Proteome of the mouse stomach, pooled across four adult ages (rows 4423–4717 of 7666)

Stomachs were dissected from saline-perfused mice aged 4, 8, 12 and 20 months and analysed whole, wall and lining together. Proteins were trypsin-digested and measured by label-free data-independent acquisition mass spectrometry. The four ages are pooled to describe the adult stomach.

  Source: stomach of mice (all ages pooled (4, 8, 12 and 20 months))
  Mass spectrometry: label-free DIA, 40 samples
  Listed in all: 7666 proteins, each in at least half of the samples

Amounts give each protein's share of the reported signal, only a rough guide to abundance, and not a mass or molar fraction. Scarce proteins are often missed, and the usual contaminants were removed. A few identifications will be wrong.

rank,gene,protein_name,abundance (ppm),found_in
4423,Ror2,Tyrosine-protein kinase transmembrane receptor ROR2,12,40/40
4424,Paf1,RNA polymerase II-associated factor 1 homolog,12,40/40
4425,Ubxn6,UBX domain-containing protein 6,11,40/40
4426,L3hypdh,Trans-L-3-hydroxyproline dehydratase,11,40/40
4427,Gdpgp1,GDP-D-glucose phosphorylase 1,11,40/40
4428,Cyria,CYFIP-related Rac1 interactor A,11,40/40
4429,Mios,GATOR2 complex protein MIOS,11,40/40
4430,Ppp4c,Serine/threonine-protein phosphatase 4 catalytic subunit,11,40/40
4431,Pdlim2,PDZ and LIM domain protein 2,11,40/40
4432,Lamtor4,Ragulator complex protein LAMTOR4,11,34/40
4433,Scgb1b27,ABPA27,11,24/40
4434,Slc9a2,Sodium/hydrogen exchanger 2,11,40/40
4435,Dpysl5,Dihydropyrimidinase-related protein 5,11,40/40
4436,Gcc2,GRIP and coiled-coil domain-containing protein 2,11,40/40
4437,Washc3,WASH complex subunit 3,11,40/40
4438,Galnt6,Polypeptide N-acetylgalactosaminyltransferase 6,11,40/40
4439,Saraf,Store-operated calcium entry-associated regulatory factor,11,40/40
4440,Fnbp1l,Formin-binding protein 1-like,11,40/40
4441,Bicd2,Protein bicaudal D homolog 2,11,40/40
4442,Pde2a,"cGMP-dependent 3',5'-cyclic phosphodiesterase",11,40/40
4443,Ubr3,E3 ubiquitin-protein ligase UBR3,11,40/40
4444,Ppm1h,Protein phosphatase 1H,11,40/40
4445,Pigb,"GPI alpha-1,2-mannosyltransferase 3",11,40/40
4446,Chit1,Chitotriosidase-1,11,38/40
4447,Slc9a6,Sodium/hydrogen exchanger 6,11,40/40
4448,Fut8,"Alpha-(1,6)-fucosyltransferase",11,40/40
4449,Pomt1,Protein O-mannosyl-transferase 1,11,40/40
4450,Ntmt1,N-terminal Xaa-Pro-Lys N-methyltransferase 1,11,40/40
4451,Ube2a,Ubiquitin-conjugating enzyme E2 A,11,40/40
4452,Tmem165,Putative divalent cation/proton antiporter TMEM165,11,40/40
4453,Xrcc6,X-ray repair cross-complementing protein 6,11,40/40
4454,Timm29,Mitochondrial import inner membrane translocase subunit Tim29,11,40/40
4455,Wdfy3,WD repeat and FYVE domain-containing protein 3,11,40/40
4456,Ern2,Serine/threonine-protein kinase/endoribonuclease IRE2,11,39/40
4457,Sdc1,Syndecan-1,11,34/40
4458,Gid8,Glucose-induced degradation protein 8 homolog,11,40/40
4459,Slc25a32,Solute carrier family 25 member 32,11,40/40
4460,Dtd2,D-aminoacyl-tRNA deacylase 2,11,40/40
4461,Vrk1,Serine/threonine-protein kinase VRK1,11,40/40
4462,Polr2l,"DNA-directed RNA polymerases I, II, and III subunit RPABC5",11,40/40
4463,Igkv3-2,Immunoglobulin kappa variable 3-2,11,38/40
4464,Rnf181,E3 ubiquitin-protein ligase RNF181,11,40/40
4465,Scyl2,SCY1-like protein 2,11,40/40
4466,Plpp3,Phospholipid phosphatase 3,11,40/40
4467,Dhx16,RNA helicase,11,40/40
4468,Ovca2,Esterase OVCA2,11,40/40
4469,Slc8a1,Sodium/calcium exchanger 1,11,40/40
4470,Bcas2,Pre-mRNA-splicing factor SPF27,11,40/40
4471,Rnaseh2b,Ribonuclease H2 subunit B,11,40/40
4472,Gulp1,PTB domain-containing engulfment adapter protein 1,11,40/40
4473,Serpinb11,Serpin B11,11,33/40
4474,Mvb12a,Multivesicular body subunit 12A,11,40/40
4475,Polr1c,DNA-directed RNA polymerases I and III subunit RPAC1,11,40/40
4476,Wnk1,Serine/threonine-protein kinase WNK1,11,40/40
4477,Itsn2,Intersectin-2,11,40/40
4478,Rbm26,RNA-binding protein 26,11,40/40
4479,Dnm1,Dynamin-1,11,40/40
4480,Nrxn3,Neurexin-3,11,34/40
4481,Afg2a,ATPase family gene 2 protein homolog A,11,40/40
4482,Ncbp2,Nuclear cap-binding protein subunit 2,11,40/40
4483,Rint1,RAD50-interacting protein 1,11,40/40
4484,Rnf14,E3 ubiquitin-protein ligase RNF14,11,40/40
4485,Dnajb5,DnaJ homolog subfamily B member 5,11,40/40
4486,Pam,Peptidyl-glycine alpha-amidating monooxygenase,11,40/40
4487,Vps35l,VPS35 endosomal protein-sorting factor-like,11,40/40
4488,Dpysl4,Dihydropyrimidinase-related protein 4,11,40/40
4489,Mlst8,Target of rapamycin complex subunit LST8,11,40/40
4490,Acox2,Peroxisomal acyl-coenzyme A oxidase 2,11,40/40
4491,Epdr1,Mammalian ependymin-related protein 1,11,40/40
4492,Derl2,Derlin-2,11,40/40
4493,Trmt2a,tRNA (uracil-5-)-methyltransferase homolog A,11,40/40
4494,Fntb,Protein farnesyltransferase subunit beta,11,40/40
4495,Pdp2,"[Pyruvate dehydrogenase [acetyl-transferring]]-phosphatase 2, mitochondrial",11,40/40
4496,Leg1,Protein LEG1 homolog,11,35/40
4497,Myh7,Myosin-7,11,32/40
4498,Gtf3c5,General transcription factor 3C polypeptide 5,11,40/40
4499,Trim50,E3 ubiquitin-protein ligase TRIM50,11,40/40
4500,C1qc,Complement C1q subcomponent subunit C,11,40/40
4501,Cd109,CD109 antigen,11,40/40
4502,Vcam1,Vascular cell adhesion protein 1,11,40/40
4503,Cd93,Complement component C1q receptor,11,40/40
4504,Ccdc51,Mitochondrial potassium channel,11,40/40
4505,Lyar,Cell growth-regulating nucleolar protein,11,40/40
4506,Ythdf2,YTH domain-containing family protein 2,11,40/40
4507,Ccz1,Vacuolar fusion protein CCZ1 homolog,11,40/40
4508,Kif14,Kinesin-like protein KIF14,11,26/40
4509,Nup50,Nuclear pore complex protein Nup50,11,40/40
4510,Tars3,"Threonine--tRNA ligase 2, cytoplasmic",11,40/40
4511,Fau,Ubiquitin-like FUBI-ribosomal protein eS30 fusion protein,11,33/40
4512,Ddx50,ATP-dependent RNA helicase DDX50,11,40/40
4513,Abca8b,ABC-type organic anion transporter ABCA8B,11,40/40
4514,Nelfa,Negative elongation factor A,11,40/40
4515,Fndc1,Fibronectin type III domain-containing 1,11,40/40
4516,Cd59a,CD59A glycoprotein,11,39/40
4517,Otulin,Ubiquitin thioesterase otulin,11,40/40
4518,Ciapin1,Anamorsin,11,40/40
4519,Syne1,Nesprin-1,11,40/40
4520,Slc12a9,Solute carrier family 12 member 9,11,40/40
4521,Wars2,"Tryptophan--tRNA ligase, mitochondrial",11,40/40
4522,Plcb1,"1-phosphatidylinositol 4,5-bisphosphate phosphodiesterase beta-1",11,40/40
4523,Sdcbp2,Syntenin-2,11,40/40
4524,Pex39,Peroxisomal biogenesis factor 39,11,38/40
4525,Hsd17b13,17-beta-hydroxysteroid dehydrogenase 13,11,29/40
4526,Mta1,Metastasis-associated protein MTA1,11,40/40
4527,Wdr6,tRNA (34-2'-O)-methyltransferase regulator WDR6,11,40/40
4528,Ciao2b,Cytosolic iron-sulfur assembly component 2B,11,40/40
4529,Acsl4,Long-chain-fatty-acid--CoA ligase 4,11,40/40
4530,Mtres1,Mitochondrial transcription rescue factor 1,11,40/40
4531,Akt1,RAC-alpha serine/threonine-protein kinase,11,40/40
4532,Trmt10c,tRNA methyltransferase 10 homolog C,11,40/40
4533,Spg7,Mitochondrial inner membrane m-AAA protease component paraplegin,11,40/40
4534,Gpn3,GPN-loop GTPase 3,11,39/40
4535,Nrf1,Nuclear respiratory factor 1,11,39/40
4536,Pcbp3,Poly(rC)-binding protein 3,11,40/40
4537,Utp18,U3 small nucleolar RNA-associated protein 18 homolog,11,40/40
4538,Pip5k1c,Phosphatidylinositol 4-phosphate 5-kinase type-1 gamma,11,40/40
4539,Brd4,Bromodomain-containing protein 4,11,27/40
4540,Mttp,Microsomal triglyceride transfer protein large subunit,11,40/40
4541,Cysrt1,Cysteine-rich tail protein 1,11,39/40
4542,Pop1,"Processing of 1, ribonuclease P/MRP family, (S. cerevisiae)",11,40/40
4543,Il36g,Interleukin-36 gamma,11,32/40
4544,Klc2,Kinesin light chain 2,11,40/40
4545,Nup107,Nuclear pore complex protein Nup107,11,40/40
4546,Brox,BRO1 domain-containing protein BROX,11,40/40
4547,Mtmr2,"Phosphatidylinositol-3,5-bisphosphate 3-phosphatase MTMR2",11,40/40
4548,Tspan4,Tetraspanin-4,11,39/40
4549,Elp4,Elongator complex protein 4,11,40/40
4550,Hat1,Histone acetyltransferase type B catalytic subunit,11,40/40
4551,Isy1,Pre-mRNA-splicing factor ISY1 homolog,11,40/40
4552,Them6,Protein THEM6,11,40/40
4553,Igkv8-24,Immunoglobulin kappa chain variable 8-24,11,40/40
4554,Ctu1,Cytoplasmic tRNA 2-thiolation protein 1,11,40/40
4555,Dsg3,Desmoglein-3,11,40/40
4556,Thtpa,Thiamine-triphosphatase,11,40/40
4557,Rnf167,E3 ubiquitin-protein ligase RNF167,11,36/40
4558,Gata4,Transcription factor GATA-4,11,40/40
4559,Nop16,Nucleolar protein 16,11,40/40
4560,Sh3bp1,SH3 domain-binding protein 1,11,40/40
4561,Gjb1,Gap junction beta-1 protein,11,40/40
4562,Dyrk1a,Dual specificity tyrosine-phosphorylation-regulated kinase 1A,11,40/40
4563,Vps50,Syndetin,11,40/40
4564,Rai14,Ankycorbin,11,40/40
4565,Sil1,Nucleotide exchange factor SIL1,11,40/40
4566,Pga5,Pepsin A-5,11,34/40
4567,Rpap3,RNA polymerase II-associated protein 3,11,40/40
4568,Tspan14,Tetraspanin-14,11,40/40
4569,Zmynd8,"Zinc finger, MYND-type-containing 8",11,40/40
4570,Nfkbib,NF-kappa-B inhibitor beta,11,40/40
4571,Stag2,Cohesin subunit SA-2,11,40/40
4572,Tubg1,Tubulin gamma-1 chain,11,40/40
4573,Hmox1,Heme oxygenase 1,11,38/40
4574,Lrch4,Leucine-rich repeat and calponin homology domain-containing protein 4,11,40/40
4575,Larp7,La-related protein 7,11,40/40
4576,Gpr108,Protein GPR108,11,40/40
4577,Sparc,SPARC,11,40/40
4578,Mars2,"Methionine--tRNA ligase, mitochondrial",11,40/40
4579,Dohh,Deoxyhypusine hydroxylase,11,40/40
4580,Znfx1,NFX1-type zinc finger-containing protein 1,11,40/40
4581,Tmem51,Transmembrane protein 51,11,39/40
4582,Pacs1,Phosphofurin acidic cluster sorting protein 1,11,40/40
4583,Vps39,Vam6/Vps39-like protein,11,40/40
4584,Fzd2,Frizzled-2,11,40/40
4585,Qtrt2,Queuine tRNA-ribosyltransferase accessory subunit 2,11,40/40
4586,Uba7,Ubiquitin-like modifier-activating enzyme 7,11,40/40
4587,Dgkz,Diacylglycerol kinase zeta,11,40/40
4588,Usp19,Ubiquitin carboxyl-terminal hydrolase 19,11,40/40
4589,Uprt,Uracil phosphoribosyltransferase homolog,11,40/40
4590,Atp2a1,Sarcoplasmic/endoplasmic reticulum calcium ATPase 1,11,40/40
4591,Dpagt1,UDP-N-acetylglucosamine--dolichyl-phosphate N-acetylglucosaminephosphotransferase,11,40/40
4592,Gpr89,Golgi pH regulator,11,40/40
4593,Psme3ip1,PSME3-interacting protein,11,39/40
4594,Uckl1,Uridine-cytidine kinase-like 1,11,40/40
4595,Plod1,"Procollagen-lysine,2-oxoglutarate 5-dioxygenase 1",10,40/40
4596,Ogfr,Opioid growth factor receptor,10,40/40
4597,Naa20,N-alpha-acetyltransferase 20,10,40/40
4598,Rab4a,Ras-related protein Rab-4A,10,40/40
4599,Hexim1,Protein HEXIM1,10,40/40
4600,Fam110c,Protein FAM110C,10,39/40
4601,Serhl,Serine hydrolase-like protein,10,40/40
4602,Ptprn2,Receptor-type tyrosine-protein phosphatase N2,10,40/40
4603,Sts,Steryl-sulfatase,10,40/40
4604,Rufy3,Protein RUFY3,10,40/40
4605,Ppm1f,Protein phosphatase 1F,10,40/40
4606,Cdc73,Parafibromin,10,40/40
4607,Zc3h18,Zinc finger CCCH domain-containing protein 18,10,40/40
4608,Ttc39b,Tetratricopeptide repeat protein 39B,10,40/40
4609,Tor3a,Torsin-3A,10,40/40
4610,Eri3,ERI1 exoribonuclease 3,10,40/40
4611,Fv4,Retrovirus-related Env polyprotein from Fv-4 locus,10,40/40
4612,Hsbp1,Heat shock factor-binding protein 1,10,36/40
4613,5730455P16Rik,RIKEN cDNA 5730455P16 gene,10,40/40
4614,Pals2,Protein PALS2,10,40/40
4615,Mrpl48,Large ribosomal subunit protein mL48,10,40/40
4616,Dmxl1,DmX-like protein 1,10,40/40
4617,Ppp2r2d,Serine/threonine-protein phosphatase 2A 55 kDa regulatory subunit B delta isoform,10,40/40
4618,Enoph1,Enolase-phosphatase E1,10,40/40
4619,Igkv9-124,Immunoglobulin kappa chain variable 9-124,10,40/40
4620,Tmem70,"Transmembrane protein 70, mitochondrial",10,28/40
4621,Fndc3b,Fibronectin type III domain-containing protein 3B,10,40/40
4622,Ifit1,Antiviral innate immune response effector IFIT1,10,40/40
4623,Sap30bp,SAP30-binding protein,10,39/40
4624,Bcas3,BCAS3 microtubule associated cell migration factor,10,40/40
4625,Ighv4-1,Immunoglobulin heavy variable 4-1,10,40/40
4626,Acsm2,"Acyl-coenzyme A synthetase ACSM2, mitochondrial",10,26/40
4627,Slc31a1,High affinity copper uptake protein 1,10,40/40
4628,Thoc2,THO complex subunit 2,10,40/40
4629,Fto,Alpha-ketoglutarate-dependent dioxygenase FTO,10,40/40
4630,Plpp1,Phospholipid phosphatase 1,10,40/40
4631,Osbpl11,Oxysterol-binding protein-related protein 11,10,40/40
4632,Lias,"Lipoyl synthase, mitochondrial",10,40/40
4633,Asap2,"Arf-GAP with SH3 domain, ANK repeat and PH domain-containing protein 2",10,40/40
4634,Aqr,RNA helicase aquarius,10,40/40
4635,Aadac,Arylacetamide deacetylase,10,40/40
4636,Itga8,Integrin alpha-8,10,40/40
4637,Sh3gl2,Endophilin-A1,10,40/40
4638,2310061I04Rik,RIKEN cDNA 2310061I04 gene,10,40/40
4639,Stat6,Signal transducer and transcription activator 6,10,40/40
4640,Ptrhd1,Putative peptidyl-tRNA hydrolase PTRHD1,10,40/40
4641,Crybg3,Beta/gamma crystallin domain-containing protein 3,10,40/40
4642,Amy1,Alpha-amylase 1,10,40/40
4643,Kctd12b,Potassium channel tetramerisation domain-containing 12b,10,40/40
4644,Srgap2,SLIT-ROBO Rho GTPase-activating protein 2,10,40/40
4645,Abhd6,Monoacylglycerol lipase ABHD6,10,40/40
4646,Mov10,Putative helicase MOV-10,10,40/40
4647,Mxra8,Matrix remodeling-associated protein 8,10,40/40
4648,Pals1,Protein PALS1,10,40/40
4649,Ddx3y,ATP-dependent RNA helicase DDX3Y,10,39/40
4650,Dnase2,Deoxyribonuclease-2-alpha,10,40/40
4651,Pkp4,Plakophilin-4,10,40/40
4652,Mboat1,Membrane-bound glycerophospholipid O-acyltransferase 1,10,40/40
4653,Golga1,Golgin subfamily A member 1,10,40/40
4654,Tspan1,Tetraspanin-1,10,36/40
4655,Reep6,Receptor expression-enhancing protein 6,10,40/40
4656,Fer,Tyrosine-protein kinase Fer,10,40/40
4657,Cirbp,Cold-inducible RNA-binding protein,10,40/40
4658,Retnlg,Resistin-like gamma,10,34/40
4659,Vat1l,Synaptic vesicle membrane protein VAT-1 homolog-like,10,40/40
4660,Mup2,Major urinary protein 2,10,40/40
4661,Il6st,Interleukin-6 receptor subunit beta,10,40/40
4662,Apobec2,C->U-editing enzyme APOBEC-2,10,40/40
4663,Trim2,Tripartite motif-containing protein 2,10,40/40
4664,Gatm,"Glycine amidinotransferase, mitochondrial",10,40/40
4665,Slc35b2,Adenosine 3'-phospho 5'-phosphosulfate transporter 1,10,40/40
4666,Dnmt1,DNA (cytosine-5)-methyltransferase 1,10,40/40
4667,Scamp5,Secretory carrier-associated membrane protein 5,10,37/40
4668,Atp1a3,Sodium/potassium-transporting ATPase subunit alpha-3,10,40/40
4669,Kcmf1,E3 ubiquitin-protein ligase KCMF1,10,40/40
4670,Rps6ka5,Ribosomal protein S6 kinase alpha-5,10,36/40
4671,Ube2j1,Ubiquitin-conjugating enzyme E2 J1,10,40/40
4672,Tstd3,Thiosulfate sulfurtransferase/rhodanese-like domain-containing protein 3,10,34/40
4673,Mtmr12,Myotubularin-related protein 12,10,40/40
4674,Nanp,N-acylneuraminate-9-phosphatase,10,40/40
4675,Mcpt1,Mast cell protease 1,10,38/40
4676,Lgalsl,Galectin-related protein,10,40/40
4677,Rap2b,Ras-related protein Rap-2b,10,40/40
4678,Pelp1,"Proline-, glutamic acid- and leucine-rich protein 1",10,40/40
4679,Hs2st1,Heparan sulfate 2-O-sulfotransferase 1,10,40/40
4680,Magi1,"Membrane-associated guanylate kinase, WW and PDZ domain-containing protein 1",10,40/40
4681,Aspa,Aspartoacylase,10,40/40
4682,Slc25a23,Mitochondrial adenyl nucleotide antiporter SLC25A23,10,40/40
4683,Ptpn12,Tyrosine-protein phosphatase non-receptor type 12,10,40/40
4684,Naaladl2,N-acetylated alpha-linked acidic dipeptidase-like 2,10,40/40
4685,Tapt1,Transmembrane anterior posterior transformation protein 1,10,40/40
4686,Ikbkg,NF-kappa-B essential modulator,10,40/40
4687,Rwdd1,RWD domain-containing protein 1,10,40/40
4688,Rrp12,RRP12-like protein,10,40/40
4689,Znf512,Zinc finger protein 512,10,40/40
4690,Cyhr1,Cysteine and histidine-rich protein 1,10,40/40
4691,Spint2,Kunitz-type protease inhibitor 2,10,40/40
4692,Man1b1,"Endoplasmic reticulum mannosyl-oligosaccharide 1,2-alpha-mannosidase",9.9,40/40
4693,Fam89b,Leucine repeat adapter protein 25,9.9,40/40
4694,Pcid2,PCI domain-containing protein 2,9.9,40/40
4695,Mthfsl,5-formyltetrahydrofolate cyclo-ligase,9.9,40/40
4696,Cops7b,COP9 signalosome complex subunit 7b,9.9,40/40
4697,Septin4,Septin-4,9.9,40/40
4698,Vps18,Vacuolar protein sorting-associated protein 18 homolog,9.9,40/40
4699,Gab1,GRB2-associated-binding protein 1,9.9,39/40
4700,Vps41,Vacuolar protein sorting-associated protein 41 homolog,9.9,40/40
4701,Igkv13-84,Immunoglobulin kappa chain variable 13-84,9.9,37/40
4702,Pnpla6,Patatin-like phospholipase domain-containing protein 6,9.9,40/40
4703,Yy1,Transcriptional repressor protein YY1,9.9,40/40
4704,Nars2,Asparaginyl-tRNA synthetase,9.9,40/40
4705,Snapin,SNARE-associated protein Snapin,9.9,40/40
4706,Rflnb,Refilin-B,9.9,40/40
4707,Llgl1,Lethal(2) giant larvae protein homolog 1,9.9,40/40
4708,C4bpa,C4b-binding protein,9.9,40/40
4709,Pyhin1,Pyrin and HIN domain-containing protein 1,9.9,40/40
4710,Eps8,Epidermal growth factor receptor kinase substrate 8,9.9,40/40
4711,Inpp5k,Inositol polyphosphate 5-phosphatase K,9.9,40/40
4712,Taf6,Transcription initiation factor TFIID subunit 6,9.8,40/40
4713,Pik3r4,Phosphoinositide 3-kinase regulatory subunit 4,9.8,40/40
4714,Kctd5,BTB/POZ domain-containing protein KCTD5,9.8,40/40
4715,Cyld,Ubiquitin carboxyl-terminal hydrolase CYLD,9.8,38/40
4716,Wipf2,WAS/WASL-interacting protein family member 2,9.8,40/40
4717,Arhgef11,Rho guanine nucleotide exchange factor (GEF) 11,9.8,40/40